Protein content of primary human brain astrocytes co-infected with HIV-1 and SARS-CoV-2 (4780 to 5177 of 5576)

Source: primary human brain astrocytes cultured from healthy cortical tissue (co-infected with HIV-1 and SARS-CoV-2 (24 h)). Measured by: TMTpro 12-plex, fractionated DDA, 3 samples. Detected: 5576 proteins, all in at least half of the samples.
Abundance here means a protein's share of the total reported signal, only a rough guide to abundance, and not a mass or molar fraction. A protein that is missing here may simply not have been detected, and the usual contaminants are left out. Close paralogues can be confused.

- MAOB Amine oxidase [flavin-containing] B; 6.7 ppm
- VASN Vasorin; 6.7 ppm
- RPS6KA1 Ribosomal protein S6 kinase alpha-1; 6.7 ppm
- MUL1 Mitochondrial ubiquitin ligase activator of NFKB 1; 6.6 ppm
- DGCR8 Microprocessor complex subunit DGCR8; 6.6 ppm
- HAX1 HCLS1-associated protein X-1; 6.6 ppm
- RAB6C Ras-related protein Rab-6C; 6.6 ppm
- POLG2 DNA polymerase subunit gamma-2; 6.6 ppm
- ADAMTS12 A disintegrin and metalloproteinase with thrombospondin motifs 12; 6.6 ppm
- AKT2 RAC-beta serine/threonine-protein kinase; 6.6 ppm
- HAUS5 HAUS augmin-like complex subunit 5; 6.6 ppm
- DCAF13 DDB1- and CUL4-associated factor 13; 6.6 ppm
- STK25 Serine/threonine-protein kinase 25; 6.6 ppm
- LZTFL1 Leucine zipper transcription factor-like protein 1; 6.5 ppm
- SARM1 NAD(+) hydrolase SARM1; 6.5 ppm
- BTBD1 BTB/POZ domain-containing protein 1; 6.5 ppm
- LRCH3 DISP complex protein LRCH3; 6.5 ppm
- LRRC8E Volume-regulated anion channel subunit LRRC8E; 6.5 ppm
- ENY2 Transcription and mRNA export factor ENY2; 6.5 ppm
- CIAO2B Cytosolic iron-sulfur assembly component 2B; 6.5 ppm
- PPP4R3B Serine/threonine-protein phosphatase 4 regulatory subunit 3B; 6.5 ppm
- SUZ12 Polycomb protein SUZ12; 6.4 ppm
- TMEM9 Proton-transporting V-type ATPase complex assembly regulator TMEM9; 6.4 ppm
- SSH3 Protein phosphatase Slingshot homolog 3; 6.4 ppm
- ADGRL2 Adhesion G protein-coupled receptor L2; 6.4 ppm
- ZNF462 Zinc finger protein 462; 6.4 ppm
- MRPL10 Large ribosomal subunit protein uL10m; 6.4 ppm
- MFSD12 Major facilitator superfamily domain-containing protein 12; 6.4 ppm
- CENPB Major centromere autoantigen B; 6.4 ppm
- ATP9A Probable phospholipid-transporting ATPase IIA; 6.4 ppm
- CHL1 Neural cell adhesion molecule L1-like protein; 6.4 ppm
- CRYZL1 Quinone oxidoreductase-like protein 1; 6.3 ppm
- LETMD1 LETM1 domain-containing protein 1; 6.3 ppm
- CDC34 Ubiquitin-conjugating enzyme E2 R1; 6.3 ppm
- NLE1 Notchless protein homolog 1; 6.3 ppm
- FGFR1 Fibroblast growth factor receptor 1; 6.3 ppm
- POLDIP3 Polymerase delta-interacting protein 3; 6.3 ppm
- CCM2 Cerebral cavernous malformations 2 protein; 6.3 ppm
- BACE2 Beta-secretase 2; 6.3 ppm
- GPHN Gephyrin; 6.3 ppm
- C1QTNF1 Complement C1q tumor necrosis factor-related protein 1; 6.3 ppm
- PUM2 Pumilio homolog 2; 6.3 ppm
- CAMK1 Calcium/calmodulin-dependent protein kinase type 1; 6.2 ppm
- POMGNT1 Protein O-linked-mannose beta-1,2-N-acetylglucosaminyltransferase 1; 6.2 ppm
- TMEM9B Transmembrane protein 9B; 6.2 ppm
- WDR20 WD repeat-containing protein 20; 6.2 ppm
- NUMBL Numb-like protein; 6.2 ppm
- ZNFX1 NFX1-type zinc finger-containing protein 1; 6.2 ppm
- MAPKAPK2 MAP kinase-activated protein kinase 2; 6.2 ppm
- UNG Uracil-DNA glycosylase; 6.2 ppm
- PDK1 [Pyruvate dehydrogenase (acetyl-transferring)] kinase isozyme 1, mitochondrial; 6.2 ppm
- APOBEC3C DNA dC->dU-editing enzyme APOBEC-3C; 6.2 ppm
- GPKOW G-patch domain and KOW motifs-containing protein; 6.2 ppm
- AGO1 Protein argonaute-1; 6.2 ppm
- GEMIN4 Gem-associated protein 4; 6.2 ppm
- PRXL2B Prostamide/prostaglandin F synthase; 6.2 ppm
- NOVA1 RNA-binding protein Nova-1; 6.2 ppm
- ARHGEF6 Rho guanine nucleotide exchange factor 6; 6.2 ppm
- MIEN1 Migration and invasion enhancer 1; 6.2 ppm
- STXBP2 Syntaxin-binding protein 2; 6.2 ppm
- HSP90AA5P Putative heat shock protein HSP 90-alpha A5; 6.1 ppm
- ZNF609 Zinc finger protein 609; 6.1 ppm
- PPP2R5C Serine/threonine-protein phosphatase 2A 56 kDa regulatory subunit gamma isoform; 6.1 ppm
- NMRAL1 NmrA-like family domain-containing protein 1; 6.1 ppm
- FARS2 Phenylalanine--tRNA ligase, mitochondrial; 6.1 ppm
- CDK13 Cyclin-dependent kinase 13; 6.1 ppm
- BRD1 Bromodomain-containing protein 1; 6.1 ppm
- COMMD10 COMM domain-containing protein 10; 6.1 ppm
- FZD2 Frizzled-2; 6.1 ppm
- SEPTIN6 Septin-6; 6.1 ppm
- UAP1L1 UDP-N-acetylhexosamine pyrophosphorylase-like protein 1; 6.1 ppm
- HECTD4 Probable E3 ubiquitin-protein ligase HECTD4; 6.1 ppm
- BRD8 Bromodomain-containing protein 8; 6.1 ppm
- TEAD1 Transcriptional enhancer factor TEF-1; 6.1 ppm
- HMGXB4 HMG domain-containing protein 4; 6.1 ppm
- SNF8 Vacuolar-sorting protein SNF8; 6 ppm
- LSM1 U6 snRNA-associated Sm-like protein LSm1; 6 ppm
- BIN3 Bridging integrator 3; 6 ppm
- PEX1 Peroxisomal ATPase PEX1; 6 ppm
- SELENOK Selenoprotein K; 6 ppm
- DIP2C Disco-interacting protein 2 homolog C; 6 ppm
- BLTP2 Bridge-like lipid transfer protein family member 2; 6 ppm
- PCBP3 Poly(rC)-binding protein 3; 6 ppm
- NRBP2 Nuclear receptor-binding protein 2; 6 ppm
- MAP4K3 Mitogen-activated protein kinase kinase kinase kinase 3; 6 ppm
- CHLSN Protein cholesin; 6 ppm
- WASHC2A WASH complex subunit 2A; 6 ppm
- GGT1 Glutathione hydrolase 1 proenzyme; 6 ppm
- NHLRC3 NHL repeat-containing protein 3; 6 ppm
- ARHGAP35 Rho GTPase-activating protein 35; 6 ppm
- TPD52L1 Tumor protein D53; 5.9 ppm
- NISCH Nischarin; 5.9 ppm
- AMPD3 AMP deaminase 3; 5.9 ppm
- ZNF800 Zinc finger protein 800; 5.9 ppm
- NACC2 Nucleus accumbens-associated protein 2; 5.9 ppm
- TECPR1 Tectonin beta-propeller repeat-containing protein 1; 5.9 ppm
- STK26 Serine/threonine-protein kinase 26; 5.9 ppm
- CHRAC1 Chromatin accessibility complex protein 1; 5.9 ppm
- GUF1 Translation factor GUF1, mitochondrial; 5.9 ppm
- FRMD5 FERM domain-containing protein 5; 5.9 ppm
- GTF2H2 General transcription factor IIH subunit 2; 5.9 ppm
- RPS6KA4 Ribosomal protein S6 kinase alpha-4; 5.9 ppm
- TMEM62 Transmembrane protein 62; 5.9 ppm
- LMBRD2 G-protein coupled receptor-associated protein LMBRD2; 5.9 ppm
- GATB Glutamyl-tRNA(Gln) amidotransferase subunit B, mitochondrial; 5.8 ppm
- NUBPL Iron-sulfur cluster transfer protein NUBPL; 5.8 ppm
- FITM2 Acyl-coenzyme A diphosphatase FITM2; 5.8 ppm
- PBK Lymphokine-activated killer T-cell-originated protein kinase; 5.8 ppm
- ATXN1 Ataxin-1; 5.8 ppm
- TEFM Transcription elongation factor, mitochondrial; 5.8 ppm
- CASC3 Protein CASC3; 5.8 ppm
- BRPF1 Peregrin; 5.8 ppm
- ARHGAP21 Rho GTPase-activating protein 21; 5.8 ppm
- OTUD4 OTU domain-containing protein 4; 5.8 ppm
- ASPM Abnormal spindle-like microcephaly-associated protein; 5.8 ppm
- RIPK1 Receptor-interacting serine/threonine-protein kinase 1; 5.8 ppm
- RAF1 RAF proto-oncogene serine/threonine-protein kinase; 5.8 ppm
- UBE2D1 Ubiquitin-conjugating enzyme E2 D1; 5.8 ppm
- MED4 Mediator of RNA polymerase II transcription subunit 4; 5.7 ppm
- RPUSD4 Pseudouridylate synthase RPUSD4, mitochondrial; 5.7 ppm
- STARD13 StAR-related lipid transfer protein 13; 5.7 ppm
- DNM1 Dynamin-1; 5.7 ppm
- CHUK Inhibitor of nuclear factor kappa-B kinase subunit alpha; 5.7 ppm
- USP24 Ubiquitin carboxyl-terminal hydrolase 24; 5.7 ppm
- OSMR Oncostatin-M-specific receptor subunit beta; 5.7 ppm
- POTEF POTE ankyrin domain family member F; 5.7 ppm
- DVL3 Segment polarity protein dishevelled homolog DVL-3; 5.7 ppm
- EHBP1L1 EH domain-binding protein 1-like protein 1; 5.7 ppm
- UBR7 Putative E3 ubiquitin-protein ligase UBR7; 5.7 ppm
- TUSC3 Dolichyl-diphosphooligosaccharide--protein glycosyltransferase subunit TUSC3; 5.7 ppm
- MST1R Macrophage-stimulating protein receptor; 5.7 ppm
- NFIB Nuclear factor 1 B-type; 5.7 ppm
- NFIX Nuclear factor 1 X-type; 5.7 ppm
- HUS1 Checkpoint protein HUS1; 5.6 ppm
- RNF170 E3 ubiquitin-protein ligase RNF170; 5.6 ppm
- CHD8 Chromodomain-helicase-DNA-binding protein 8; 5.6 ppm
- STRA6 Receptor for retinol uptake STRA6; 5.6 ppm
- NCKIPSD NCK-interacting protein with SH3 domain; 5.6 ppm
- ZNF48 Zinc finger protein 48; 5.6 ppm
- AXL Tyrosine-protein kinase receptor UFO; 5.6 ppm
- DLG5 Disks large homolog 5; 5.6 ppm
- YTHDF1 YTH domain-containing family protein 1; 5.6 ppm
- EGLN1 Egl nine homolog 1; 5.6 ppm
- RTL8B Retrotransposon Gag-like protein 8B; 5.6 ppm
- SMC4 Structural maintenance of chromosomes protein 4; 5.6 ppm
- USP46 Ubiquitin carboxyl-terminal hydrolase 46; 5.5 ppm
- GRK6 G protein-coupled receptor kinase 6; 5.5 ppm
- MGARP Protein MGARP; 5.5 ppm
- RSL24D1 Probable ribosome biogenesis protein RLP24; 5.5 ppm
- USP19 Ubiquitin carboxyl-terminal hydrolase 19; 5.5 ppm
- LAYN Layilin; 5.5 ppm
- MGST1 Microsomal glutathione S-transferase 1; 5.5 ppm
- PEX6 Peroxisomal ATPase PEX6; 5.5 ppm
- STAT5B Signal transducer and activator of transcription 5B; 5.5 ppm
- PIN4 Peptidyl-prolyl cis-trans isomerase NIMA-interacting 4; 5.5 ppm
- ZBTB8OS Protein archease; 5.5 ppm
- C1GALT1C1 C1GALT1-specific chaperone 1; 5.5 ppm
- SLC5A6 Sodium-dependent multivitamin transporter; 5.4 ppm
- PKP1 Plakophilin-1; 5.4 ppm
- POTEJ POTE ankyrin domain family member J; 5.4 ppm
- SCD Stearoyl-CoA desaturase; 5.4 ppm
- BTN3A1 Butyrophilin subfamily 3 member A1; 5.4 ppm
- STXBP5 Syntaxin-binding protein 5; 5.4 ppm
- TDRD7 Tudor domain-containing protein 7; 5.4 ppm
- METTL16 RNA N(6)-adenosine-methyltransferase METTL16; 5.4 ppm
- PRKAR2B cAMP-dependent protein kinase type II-beta regulatory subunit; 5.4 ppm
- GORAB RAB6-interacting golgin; 5.4 ppm
- DDX31 ATP-dependent DNA helicase DDX31; 5.4 ppm
- VWA5A von Willebrand factor A domain-containing protein 5A; 5.4 ppm
- MINK1 Misshapen-like kinase 1; 5.4 ppm
- RIT1 GTP-binding protein Rit1; 5.4 ppm
- TANC2 Protein TANC2; 5.4 ppm
- IP6K1 Inositol hexakisphosphate kinase 1; 5.4 ppm
- COPS7B COP9 signalosome complex subunit 7b; 5.3 ppm
- MLF2 Myeloid leukemia factor 2; 5.3 ppm
- NKIRAS2 NF-kappa-B inhibitor-interacting Ras-like protein 2; 5.3 ppm
- KIFBP KIF-binding protein; 5.3 ppm
- LSM14B Protein LSM14 homolog B; 5.3 ppm
- SLC66A2 Solute carrier family 66 member 2; 5.3 ppm
- CDIP1 Cell death-inducing p53-target protein 1; 5.3 ppm
- TBC1D22A TBC1 domain family member 22A; 5.3 ppm
- ZFX Zinc finger X-chromosomal protein; 5.3 ppm
- TBC1D15 TBC1 domain family member 15; 5.3 ppm
- IPO13 Importin-13; 5.3 ppm
- MYO9A Unconventional myosin-IXa; 5.3 ppm
- DNAJC21 DnaJ homolog subfamily C member 21; 5.3 ppm
- PDF Peptide deformylase, mitochondrial; 5.3 ppm
- SPAG1 Sperm-associated antigen 1; 5.3 ppm
- ARHGAP31 Rho GTPase-activating protein 31; 5.2 ppm
- LIMS4 LIM and senescent cell antigen-like-containing domain protein 4; 5.2 ppm
- BCR Breakpoint cluster region protein; 5.2 ppm
- BAZ1A Bromodomain adjacent to zinc finger domain protein 1A; 5.2 ppm
- INTS10 Integrator complex subunit 10; 5.2 ppm
- TRAPPC10 Trafficking protein particle complex subunit 10; 5.2 ppm
- LMBR1 Limb region 1 protein homolog; 5.2 ppm
- MARK2 Serine/threonine-protein kinase MARK2; 5.2 ppm
- ATPAF2 ATP synthase mitochondrial F1 complex assembly factor 2; 5.2 ppm
- SPEG Striated muscle preferentially expressed protein kinase; 5.2 ppm
- HEATR5A HEAT repeat-containing protein 5A; 5.2 ppm
- MON1B Vacuolar fusion protein MON1 homolog B; 5.2 ppm
- FBXO7 F-box only protein 7; 5.2 ppm
- PTAR1 Protein prenyltransferase alpha subunit repeat-containing protein 1; 5.1 ppm
- MTMR6 Phosphatidylinositol-3,5-bisphosphate 3-phosphatase MTMR6; 5.1 ppm
- PHF23 PHD finger protein 23; 5.1 ppm
- GPAT3 Glycerol-3-phosphate acyltransferase 3; 5.1 ppm
- WDR7 WD repeat-containing protein 7; 5.1 ppm
- DDX19A ATP-dependent RNA helicase DDX19A; 5.1 ppm
- ELP3 Elongator complex protein 3; 5.1 ppm
- PPP2R5A Serine/threonine-protein phosphatase 2A 56 kDa regulatory subunit alpha isoform; 5.1 ppm
- MT-ND2 NADH-ubiquinone oxidoreductase chain 2; 5.1 ppm
- NDE1 Nuclear distribution protein nudE homolog 1; 5 ppm
- ANGPT1 Angiopoietin-1; 5 ppm
- HEPH Hephaestin; 5 ppm
- PIP4K2A Phosphatidylinositol 5-phosphate 4-kinase type-2 alpha; 5 ppm
- HLCS Biotin--protein ligase; 5 ppm
- HSPBP1 Hsp70-binding protein 1; 5 ppm
- TACSTD2 Tumor-associated calcium signal transducer 2; 5 ppm
- SLC4A2 Anion exchange protein 2; 5 ppm
- MGLL Monoglyceride lipase; 5 ppm
- NUDCD2 NudC domain-containing protein 2; 5 ppm
- TGFBR2 TGF-beta receptor type-2; 5 ppm
- CHMP7 Charged multivesicular body protein 7; 5 ppm
- CDH6 Cadherin-6; 5 ppm
- RHBDF1 Inactive rhomboid protein 1; 4.9 ppm
- LRSAM1 E3 ubiquitin-protein ligase LRSAM1; 4.9 ppm
- SLC41A3 Solute carrier family 41 member 3; 4.9 ppm
- REEP2 Receptor expression-enhancing protein 2; 4.9 ppm
- FHOD1 FH1/FH2 domain-containing protein 1; 4.9 ppm
- L1CAM Neural cell adhesion molecule L1; 4.9 ppm
- NOM1 Nucleolar MIF4G domain-containing protein 1; 4.9 ppm
- MPI Mannose-6-phosphate isomerase; 4.9 ppm
- DPYS Dihydropyrimidinase; 4.9 ppm
- SLC8A1 Sodium/calcium exchanger 1; 4.9 ppm
- OVCA2 Esterase OVCA2; 4.9 ppm
- NCKAP5L Nck-associated protein 5-like; 4.9 ppm
- NFATC2IP NFATC2-interacting protein; 4.9 ppm
- TMEM161B Transmembrane protein 161B; 4.8 ppm
- RCE1 CAAX prenyl protease 2; 4.8 ppm
- DNAJC6 Auxilin; 4.8 ppm
- EIF1 Eukaryotic translation initiation factor 1; 4.8 ppm
- CDK12 Cyclin-dependent kinase 12; 4.8 ppm
- CD99 CD99 antigen; 4.8 ppm
- RUNX1 Runt-related transcription factor 1; 4.8 ppm
- RERE Arginine-glutamic acid dipeptide repeats protein; 4.8 ppm
- CHD3 Chromodomain-helicase-DNA-binding protein 3; 4.8 ppm
- MSL1 Male-specific lethal 1 homolog; 4.8 ppm
- DDX51 ATP-dependent RNA helicase DDX51; 4.8 ppm
- SMG8 Nonsense-mediated mRNA decay factor SMG8; 4.8 ppm
- METTL26 Methyltransferase-like 26; 4.8 ppm
- TAOK3 Serine/threonine-protein kinase TAO3; 4.7 ppm
- COMMD8 COMM domain-containing protein 8; 4.7 ppm
- CRLF3 Cytokine receptor-like factor 3; 4.7 ppm
- DHFR Dihydrofolate reductase; 4.7 ppm
- TMEM115 Transmembrane protein 115; 4.7 ppm
- BUD23 18S rRNA (guanine-N(7))-methyltransferase; 4.7 ppm
- LGALS7 Galectin-7; 4.7 ppm
- PEX13 Peroxisomal membrane protein PEX13; 4.7 ppm
- ANKRD46 Ankyrin repeat domain-containing protein 46; 4.7 ppm
- DDR2 Discoidin domain-containing receptor 2; 4.7 ppm
- RIC1 Guanine nucleotide exchange factor subunit RIC1; 4.7 ppm
- FAM8A1 Protein FAM8A1; 4.6 ppm
- HDAC6 Protein deacetylase HDAC6; 4.6 ppm
- MIOS GATOR2 complex protein MIOS; 4.6 ppm
- GPR180 Integral membrane protein GPR180; 4.6 ppm
- TCTN3 Tectonic-3; 4.6 ppm
- DNASE1L1 Deoxyribonuclease-1-like 1; 4.6 ppm
- FOCAD Focadhesin; 4.6 ppm
- TMEM168 Transmembrane protein 168; 4.6 ppm
- RAP1B Ras-related protein Rap-1b; 4.6 ppm
- CSF1 Macrophage colony-stimulating factor 1; 4.6 ppm
- EIF2D Eukaryotic translation initiation factor 2D; 4.6 ppm
- NELFA Negative elongation factor A; 4.6 ppm
- STARD7 StAR-related lipid transfer protein 7, mitochondrial; 4.6 ppm
- NHSL3 NHS-like protein 3; 4.6 ppm
- DUSP12 Dual specificity protein phosphatase 12; 4.5 ppm
- MAGED1 Melanoma-associated antigen D1; 4.5 ppm
- TSC1 Hamartin; 4.5 ppm
- DYSF Dysferlin; 4.5 ppm
- POLR2I DNA-directed RNA polymerase II subunit RPB9; 4.5 ppm
- KATNB1 Katanin p80 WD40 repeat-containing subunit B1; 4.5 ppm
- CIC Protein capicua homolog; 4.5 ppm
- SPAST Spastin; 4.5 ppm
- PLCD3 1-phosphatidylinositol 4,5-bisphosphate phosphodiesterase delta-3; 4.5 ppm
- RRAD GTP-binding protein RAD; 4.5 ppm
- CTNNA2 Catenin alpha-2; 4.5 ppm
- C2CD2L Phospholipid transfer protein C2CD2L; 4.5 ppm
- MVD Diphosphomevalonate decarboxylase; 4.5 ppm
- PAPLN Papilin; 4.5 ppm
- CNOT7 CCR4-NOT transcription complex subunit 7; 4.4 ppm
- GTF3C3 General transcription factor 3C polypeptide 3; 4.4 ppm
- CBL E3 ubiquitin-protein ligase CBL; 4.4 ppm
- TRMT1L tRNA (guanine(27)-N(2))-dimethyltransferase; 4.4 ppm
- PDE4DIP Myomegalin; 4.4 ppm
- MORC3 MORC family CW-type zinc finger protein 3; 4.4 ppm
- COMMD4 COMM domain-containing protein 4; 4.4 ppm
- SLC38A5 Sodium-coupled neutral amino acid transporter 5; 4.4 ppm
- PNPO Pyridoxine-5'-phosphate oxidase; 4.4 ppm
- NME6 Nucleoside diphosphate kinase 6; 4.4 ppm
- FDX2 Ferredoxin-2, mitochondrial; 4.4 ppm
- PCBP4 Poly(rC)-binding protein 4; 4.3 ppm
- MAP3K7 Mitogen-activated protein kinase kinase kinase 7; 4.3 ppm
- CPE Carboxypeptidase E; 4.3 ppm
- TBC1D17 TBC1 domain family member 17; 4.3 ppm
- THSD4 Thrombospondin type-1 domain-containing protein 4; 4.3 ppm
- C2orf49 Ashwin; 4.3 ppm
- ACTR5 Actin-related protein 5; 4.3 ppm
- C6orf47 Uncharacterized protein C6orf47; 4.3 ppm
- PSME3IP1 PSME3-interacting protein; 4.3 ppm
- WDTC1 WD and tetratricopeptide repeats protein 1; 4.3 ppm
- MTA3 Metastasis-associated protein MTA3; 4.3 ppm
- MAPKAPK3 MAP kinase-activated protein kinase 3; 4.3 ppm
- KHDC4 KH homology domain-containing protein 4; 4.3 ppm
- CEP170B Centrosomal protein of 170 kDa protein B; 4.3 ppm
- SNX33 Sorting nexin-33; 4.2 ppm
- ADCY6 Adenylate cyclase type 6; 4.2 ppm
- NEDD4 E3 ubiquitin-protein ligase NEDD4; 4.2 ppm
- ACP6 Lysophosphatidic acid phosphatase type 6; 4.2 ppm
- RABL6 Rab-like protein 6; 4.2 ppm
- DTNBP1 Dysbindin; 4.2 ppm
- ANKRD1 Ankyrin repeat domain-containing protein 1; 4.2 ppm
- PIGA Phosphatidylinositol N-acetylglucosaminyltransferase subunit A; 4.2 ppm
- CUTA Protein CutA; 4.2 ppm
- NT5DC1 5'-nucleotidase domain-containing protein 1; 4.1 ppm
- FRMD4A FERM domain-containing protein 4A; 4.1 ppm
- SUFU Suppressor of fused homolog; 4.1 ppm
- OBSL1 Obscurin-like protein 1; 4.1 ppm
- PEX2 Peroxisome biogenesis factor 2; 4.1 ppm
- PTRH1 Peptidyl-tRNA hydrolase; 4.1 ppm
- HEATR5B HEAT repeat-containing protein 5B; 4.1 ppm
- SNX14 Sorting nexin-14; 4.1 ppm
- OSGEPL1 tRNA N6-adenosine threonylcarbamoyltransferase, mitochondrial; 4.1 ppm
- KATNA1 Katanin p60 ATPase-containing subunit A1; 4.1 ppm
- COL22A1 Collagen alpha-1(XXII) chain; 4.1 ppm
- PPCS Phosphopantothenate--cysteine ligase; 4.1 ppm
- LIMD1 LIM domain-containing protein 1; 4.1 ppm
- STAG1 Cohesin subunit SA-1; 4.1 ppm
- DENND2B DENN domain-containing protein 2B; 4.1 ppm
- OSBPL11 Oxysterol-binding protein-related protein 11; 4 ppm
- MPG DNA-3-methyladenine glycosylase; 4 ppm
- UEVLD Ubiquitin-conjugating enzyme E2 variant 3; 4 ppm
- MANEA Glycoprotein endo-alpha-1,2-mannosidase; 4 ppm
- MAP2K7 Dual specificity mitogen-activated protein kinase kinase 7; 4 ppm
- RPP38 Ribonuclease P protein subunit p38; 4 ppm
- PPFIA4 Liprin-alpha-4; 4 ppm
- MEGF6 Multiple epidermal growth factor-like domains protein 6; 4 ppm
- ULBP3 UL16-binding protein 3; 4 ppm
- CLDN1 Claudin-1; 4 ppm
- LIX1L LIX1-like protein; 4 ppm
- SAMD4B Protein Smaug homolog 2; 3.9 ppm
- FAM120B Constitutive coactivator of peroxisome proliferator-activated receptor gamma; 3.9 ppm
- PYCR3 Pyrroline-5-carboxylate reductase 3; 3.9 ppm
- GSDMD Gasdermin-D; 3.9 ppm
- KCNMA1 Calcium-activated potassium channel subunit alpha-1; 3.9 ppm
- INTS9 Integrator complex subunit 9; 3.9 ppm
- TPCN1 Two pore channel protein 1; 3.9 ppm
- GHDC GH3 domain-containing protein; 3.9 ppm
- RBM45 RNA-binding protein 45; 3.9 ppm
- MACO1 Macoilin; 3.9 ppm
- ASPSCR1 Tether containing UBX domain for GLUT4; 3.9 ppm
- TRAF5 TNF receptor-associated factor 5; 3.9 ppm
- NAALADL2 Inactive N-acetylated-alpha-linked acidic dipeptidase-like protein 2; 3.9 ppm
- ZSWIM8 Zinc finger SWIM domain-containing protein 8; 3.9 ppm
- ARHGAP10 Rho GTPase-activating protein 10; 3.8 ppm
- FRMD6 FERM domain-containing protein 6; 3.8 ppm
- SIRT2 NAD-dependent protein deacetylase sirtuin-2; 3.8 ppm
- HIRA Protein HIRA; 3.8 ppm
- ATG5 Autophagy protein 5; 3.8 ppm
- CSGALNACT2 Chondroitin sulfate N-acetylgalactosaminyltransferase 2; 3.8 ppm
- MBNL2 Muscleblind-like protein 2; 3.8 ppm
- AVL9 Late secretory pathway protein AVL9 homolog; 3.8 ppm
- PPP2CA Serine/threonine-protein phosphatase 2A catalytic subunit alpha isoform; 3.8 ppm
- CPS1 Carbamoyl-phosphate synthase [ammonia], mitochondrial; 3.8 ppm
- ANK2 Ankyrin-2; 3.8 ppm
- ATP9B Probable phospholipid-transporting ATPase IIB; 3.8 ppm
- RAP2C Ras-related protein Rap-2c; 3.8 ppm
- TSKU Tsukushi; 3.8 ppm
- LRRC8C Volume-regulated anion channel subunit LRRC8C; 3.8 ppm
- MEX3C RNA-binding E3 ubiquitin-protein ligase MEX3C; 3.8 ppm
- RNF31 E3 ubiquitin-protein ligase RNF31; 3.8 ppm
- GFUS GDP-L-fucose synthase; 3.8 ppm
- URB2 Unhealthy ribosome biogenesis protein 2 homolog; 3.8 ppm
- VAMP2 Vesicle-associated membrane protein 2; 3.8 ppm
- FOSL2 Fos-related antigen 2; 3.7 ppm
- CDKN2A Cyclin-dependent kinase inhibitor 2A; 3.7 ppm
- D2HGDH D-2-hydroxyglutarate dehydrogenase, mitochondrial; 3.7 ppm
- ZNF330 Zinc finger protein 330; 3.7 ppm
- PDLIM3 PDZ and LIM domain protein 3; 3.7 ppm
- SMG1 Serine/threonine-protein kinase SMG1; 3.7 ppm
- MFAP3 Microfibril-associated glycoprotein 3; 3.7 ppm
- TBC1D2B TBC1 domain family member 2B; 3.7 ppm
- FASTKD1 FAST kinase domain-containing protein 1, mitochondrial; 3.7 ppm
- TNFRSF10C Tumor necrosis factor receptor superfamily member 10C; 3.7 ppm
- PCM1 Pericentriolar material 1 protein; 3.7 ppm
- VPS41 Vacuolar protein sorting-associated protein 41 homolog; 3.7 ppm
- PCDHB12 Protocadherin beta-12; 3.7 ppm
- UBQLN4 Ubiquilin-4; 3.7 ppm
- ZSCAN2 Zinc finger and SCAN domain-containing protein 2; 3.6 ppm
- SNX24 Sorting nexin-24; 3.6 ppm